5-Hydroxymethyluracil

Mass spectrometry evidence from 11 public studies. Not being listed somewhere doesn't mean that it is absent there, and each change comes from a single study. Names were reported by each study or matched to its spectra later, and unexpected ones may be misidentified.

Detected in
* blood serum (Homo sapiens)  3 studies
* feces (Homo sapiens)  2 studies
* blood serum (Canis lupus familiaris)  1 study
* pancreas (Homo sapiens)  1 study
* urine (Homo sapiens)  1 study
* IMR-90 cells (Homo sapiens)  1 study
* liver (Mus musculus)  1 study
* lung (Mus musculus)  1 study